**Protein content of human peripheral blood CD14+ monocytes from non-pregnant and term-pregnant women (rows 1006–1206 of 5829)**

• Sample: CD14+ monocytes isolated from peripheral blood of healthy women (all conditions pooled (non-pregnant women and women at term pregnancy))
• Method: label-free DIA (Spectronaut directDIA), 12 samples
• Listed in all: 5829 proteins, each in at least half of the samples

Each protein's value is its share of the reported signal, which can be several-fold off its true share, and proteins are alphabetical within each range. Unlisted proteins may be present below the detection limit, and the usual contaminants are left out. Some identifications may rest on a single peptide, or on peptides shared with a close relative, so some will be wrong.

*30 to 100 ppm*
AARS1 [P49588]; ABRACL [Q9P1F3]; ACAP2 [Q15057]; ACAT1 [P24752]; ACAT2 [Q9BWD1]; ACIN1 [S4R3H4]; ACP1 [P24666]; ACTR3B [Q9P1U1]; ADAR [P55265]; ADISSP [Q9GZN8]; ADK [P55263]; AHCYL2 [Q96HN2]; AHSA1 [O95433]; AIMP1 [Q12904]; ALDH4A1 [P30038]; ANXA3 [P12429]; AP1G2 [O75843]; AP3M1 [Q9Y2T2]; APPL1 [Q9UKG1]; ARRB1 [P49407]; ATG3 [Q9NT62]; ATG7 [O95352]; ATP5MK [Q96IX5]; C3/C5 convertase (B4E1Z4); BDH1 [Q02338]; BLMH [Q13867]; BUB3 [O43684]; CA2 [P00918]; CBL [P22681]; CCDC88B [A6NC98].
CKAP5 [Q14008]; CNN2 [Q99439]; CNOT1 [A5YKK6]; CNPY2 [Q9Y2B0]; COPS2 [P61201]; CPOX [P36551]; CPSF6 [Q16630]; CRKL [P46109]; CSDE1 [O75534]; CSNK2A1 [P68400]; CTSA [P10619]; CTSC [P53634]; CYB5B [O43169]; DCK [P27707]; DCPS [Q96C86]; DDT [P30046]; DDX19B [Q9UMR2]; DDX21 [Q9NR30]; DDX39A [O00148]; DDX6 [P26196]; DECR1 [Q16698]; DIABLO [Q9NR28]; DKC1 [O60832]; DNAJC9 [Q8WXX5]; DOK3 [D6RAM3]; DPM1 [O60762]; DPP7 [Q9UHL4]; DPYSL3 [H0YB87]; DRG1 [Q9Y295]; ECPAS [Q5VYK3].
EIF4H [Q15056]; ESYT2 [A0A499FIX8]; ETHE1 [O95571]; FDPS [P14324]; FES [P07332]; FKBP2 [P26885]; FKBP4 [Q02790]; GABARAPL2 [P60520]; GDI1 [P31150]; GGCT [O75223]; GHITM [Q9H3K2]; GLB1 [P16278]; GNAI3 [P08754]; GRHPR [Q9UBQ7]; GYG1 [P46976]; H1-3 [P16402]; H6PD [O95479]; HDAC2 [Q92769]; HECTD1 [Q9ULT8]; HLA-B [P01889]; HMOX1 [P09601]; HNRNPH3 [P31942]; HP [P00738]; IARS2 [Q9NSE4]; IDE [P14735]; IMPDH1 [P20839]; IPO7 [O95373]; JUP [P14923]; KTN1 [Q86UP2]; LASP1 [Q14847].
LMNA [P02545]; LSM2 [Q9Y333]; LSM3 [P62310]; LSM4 [Q9Y4Z0]; MAP2K2 [P36507]; MARCKS [P29966]; MAT2A [P31153]; MCEMP1 [Q8IX19]; MCM3 [P25205]; MLKL [Q8NB16]; MRTO4 [Q9UKD2]; MTA2 [O94776]; MTAP [Q13126]; MYADM [Q96S97]; NAA15 [Q9BXJ9]; NACA [E9PAV3]; NADK [O95544]; NAIP [A0A0G2JS53]; NDUFA11 [Q86Y39]; NDUFA13 [Q9P0J0]; NDUFS3 [O75489]; NIBAN1 [Q9BZQ8]; NLRC4 [Q9NPP4]; NPLOC4 [Q8TAT6]; NT5C2 [P49902]; NUCB1 [Q02818]; NUCB2 [P80303]; NUP93 [Q8N1F7]; OAS2 [P29728]; PARP14 [Q460N5].
PARVG [Q9HBI0]; PDCD10 [Q9BUL8]; PDCD4 [Q53EL6]; PDS5A [Q29RF7]; PFAS [O15067]; PFKP [Q01813]; PGK2 [P07205]; PHGDH [O43175]; PITPNA [Q00169]; PITPNB [P48739]; PKN1 [Q16512]; PLD3 [Q8IV08]; PPA2 [Q9H2U2]; PPM1B [O75688]; PPP2CA [P67775]; PSMB10 [P40306]; PSMC4 [P43686]; PSMC5 [P62195]; PSMD7 [P51665]; PSMD9 [O00233]; PSPC1 [Q8WXF1]; PTPN1 [P18031]; PTPRE [P23469]; PYGB [P11216]; RAB1B [Q9H0U4]; RABL3 [Q5HYI8]; RANBP1 [P43487]; RANBP2 [P49792]; RBM39 [Q14498]; RNASE6 [Q93091].
ROCK1 [Q13464]; RP2 [O75695]; RPL13A [P40429]; RPL14 [P50914]; RPL35A [P18077]; RPS10-NUDT3 [A0A1W2PQS6]; RPS14 [P62263]; RPS15A [P62244]; SASH3 [O75995]; SCPEP1 [Q9HB40]; SEC13 [P55735]; SEC22B [O75396]; SEC23B [Q15437]; SEC24C [P53992]; SEC61A1 [P61619]; SF3A3 [Q12874]; SF3B2 [Q13435]; SLC3A2 [P08195]; SMAP2 [Q8WU79]; SNX3 [O60493]; SNX6 [Q9UNH7]; SPCS2 [Q15005]; SRI [P30626]; SRP14 [P37108]; STAG2 [Q8N3U4]; STRAP [Q9Y3F4]; STT3B [Q8TCJ2]; SUCLG1 [P53597]; SURF4 [O15260]; SYNGR2 [O43760].
SYPL1 [C9JYN0]; TAPBP [O15533]; TES [Q9UGI8]; TM9SF2 [Q99805]; TM9SF3 [Q9HD45]; TMED9 [Q9BVK6]; TMT1A [Q9H8H3]; TMX1 [Q9H3N1]; TNFAIP2 [Q03169]; TNPO1 [Q92973]; TRA2B [P62995]; TRIM21 [P19474]; TTLL12 [Q14166]; U2AF1 [Q01081]; UBA2 [Q9UBT2]; UBE2D3/UBE2D2 [P61077]; UQCR10 [Q9UDW1]; UTRN [P46939]; VTA1 [Q9NP79]; XPO7 [Q9UIA9]; XRN2 [Q9H0D6].